## P0575F10.3, Os02g0122500 protein, Oryza sativa

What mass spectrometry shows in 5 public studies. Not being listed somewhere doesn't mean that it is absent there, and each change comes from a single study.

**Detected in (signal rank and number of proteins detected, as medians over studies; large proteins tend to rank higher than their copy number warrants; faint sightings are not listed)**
* leaf  no. 890 of 7700 (4 studies, 510 to 2000)
* seedling  no. 2600 of 4200 (1 study)

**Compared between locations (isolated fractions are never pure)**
* Oryza sativa; seed vs leaf: 2.5-fold lower (n=3)